## Lipids of human K562 leukemia cells under vehicle treatment (negative-mode LC-MS)

K562 cells, a chronic myeloid leukemia line, were cultured in suspension and given saline vehicle for 24 hours. Lipids from a methanol/MTBE/water extraction were measured by reversed-phase LC-MS in negative ion mode. This mode favours acidic and ethanolamine phospholipids such as PI, PE, PG and PS.

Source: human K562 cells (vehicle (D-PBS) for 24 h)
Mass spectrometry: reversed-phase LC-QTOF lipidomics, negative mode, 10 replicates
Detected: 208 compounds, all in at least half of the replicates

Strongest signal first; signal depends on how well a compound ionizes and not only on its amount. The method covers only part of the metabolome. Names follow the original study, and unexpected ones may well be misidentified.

rank,compound
1,PC 34:1
2,PI 18:0_18:1
3,PE O-34:2 or PE P-34:1
4,PE 36:2
5,PE 34:1
6,PE O-36:2 or PE P-36:1
7,PE 18:0_22:6
8,PC 36:1
9,Cer 42:1;O2
10,PI 18:0_20:4
11,PE 38:4
12,PE P-36:4 or PE O-36:5
13,PE O-38:6
14,PC 32:1
15,Cer 34:1;O2
16,PG 16:0_18:1
17,PE O-18:2/18:1
18,PI 16:0_18:0
19,Cer 42:2;O2
20,PI 16:0_18:1
21,PE P-38:4 or PE O-38:5
22,FA 18:1
23,PI 18:0_20:2
24,GlcCer 42:1;O2
25,PC P-34:0 or PC O-34:1
26,PE O-40:7
27,PI 18:0_20:3
28,PI 18:1_18:1
29,SM 34:1;O2
30,PE O-36:3
31,PI 18:0_22:4
32,PS 18:0_18:1
33,LPE 18:0
34,PE O-34:2
35,PI 18:1_20:4
36,PE 38:6
37,PE 18:0_22:5
38,PG 18:0_18:1
39,GlcCer 42:2
40,PC 36:2
41,PE O-16:1/16:1
42,LPC 18:0
43,PC 34:2
44,PI 18:1_20:2
45,PC 32:0
46,PC O-18:0/18:1
47,SM 14:1;O2/28:0
48,PE O-16:1/20:3
49,PE O-40:6 or PE P-40:5
50,PE 34:2
51,Cer 42:2
52,PI 18:0_18:2
53,LPC 16:0
54,PC 34:0
55,PE 18:1_20:4
56,PE O-16:1/22:1
57,SM 42:2;O2
58,Cer 34:2;O2
59,PC O-34:2
60,GlcCer 40:1;O2
61,PE 36:1
62,PE O-38:2
63,PE O-16:1/20:5
64,PC O-16:0/16:0
65,PC 38:2
66,PI 18:0_20:1
67,PE 18:0_22:4
68,FA 20:1
69,PE O-16:1/22:4
70,Cer 40:1;O2
71,PE 18:0_20:5
72,PE O-38:3
73,PE 18:1_20:1
74,PC O-18:0/16:0
75,PE 18:0_20:2
76,PG 18:1_18:1
77,SM 34:2;O2
78,PI 18:0_22:2
79,PC O-16:0/16:1
80,PI 16:1_18:1
81,PC 33:1
82,PE O-16:0/22:5
83,SM 14:1;O2/26:0
84,PE 18:1_20:2
85,PC 38:5
86,FA 14:0
87,PI 16:0_16:0
88,PE O-18:0/20:4
89,PI 16:0_20:4
90,PE 36:4
91,PI 18:0_22:5
92,PE 36:3
93,PG 18:1_20:1
94,PI 18:0_22:6
95,PC 36:4
96,FA 26:0
97,LPE 16:0
98,PS 16:0_18:1
99,PE O-18:2/22:5
100,PI 16:0_16:1
101,PC 40:6
102,PE 18:0_20:3
103,PC P-36:1 or PC O-36:2
104,PI 18:0_19:2
105,PC 35:1
106,FA 22:1
107,PE 18:0_22:2
108,PC 40:7
109,PE O-18:1/22:2
110,PE O-18:1/22:4
111,PC 38:6
112,Cer 32:1;O2
113,PC 36:3
114,LPC 18:1
115,Cer 36:1;O2
116,PE O-18:1/22:1
117,PE O-35:2
118,Cer 44:1;O2
119,PC 32:2
120,PC 35:2
121,PC 38:3
122,PI 18:1_22:2
123,PE 22:0_18:1
124,PC 33:2
125,Palmitoleic acid
126,PE O-18:1/16:0
127,Cer 42:0;O2
128,PI 18:1_18:2
129,FA 20:2
130,FA 22:2
131,PI 18:0_22:1
132,PI 18:0_18:0
133,PC 36:5
134,PE O-18:2/20:5
135,GlcCer 41:1;O2
136,PS 18:1_18:1
137,PC P-36:3 or PC O-36:4
138,PC 38:4
139,Cer 33:1;O2
140,PI 18:1_20:3
141,PG 18:1_22:2
142,PC P-34:1 or PC O-34:2
143,PG 18:1_22:6
144,DHA
145,SM 42:3;O2
146,FA 18:2
147,PG 16:1_18:1
148,SM 14:1;O2/27:0
149,Cer 34:0;O2
150,PE O-42:3
151,SM 36:1;O2
152,PI 18:0_24:2
153,PC O-38:5
154,PC 40:5
155,PE 18:1_22:2
156,Arachidonic acid
157,PG 32:0
158,PE 16:0_20:5
159,PE O-18:2/22:2
160,PG 14:0_18:1
161,PC P-36:4 or PC O-36:5
162,PC 34:3
163,PE 38:2
164,PG 18:1_20:2
165,PC 34:4
166,Cer 38:1
167,SM 14:2;O2/26:0
168,PG 18:1_20:3
169,PC O-16:0/22:2
170,PE O-40:4
171,PE O-38:5
172,LPE 20:4
173,SM 14:1;O2/24:0
174,PS 18:0_20:4
175,PC P-34:2 or PC O-34:3
176,PG 18:1_18:2
177,PG 16:0_22:6
178,PC O-18:0/20:4
179,LPC 20:1
180,SM 34:0
181,LPC 16:1
182,LPC 14:0
183,SM 36:2;O2
184,GlcCer 14:1;O2/20:0;O
185,SM 44:2;O2
186,PC O-36:3
187,PE 40:6
188,LPE 22:6
189,Dihomo-gamma-linolenic acid
190,FA 14:1
191,FA 20:3
192,EPA
193,PC P-40:4 or PC O-40:5
194,SM 14:2;O2/29:0
195,LPE 18:2
196,SM 14:1;O2/29:0
197,PC 37:4
198,PC P-40:3 or PC O-40:4
199,PC 35:4
200,LPC 20:2
201,SM 38:2;O2
202,LPC 18:2
203,LPC 20:4
204,LPC 22:5
205,SM 14:2;O2/27:0
206,LPC 20:3
207,SM 40:3;O2
208,SM 36:3;O2

Phosphatidylethanolamines, including many ether-linked and plasmalogen forms, sit near the top alongside phosphatidylinositols such as PI 18:0_18:1 and PI 18:0_20:4. These are the usual major anionic and ethanolamine membrane lipids of cultured cells.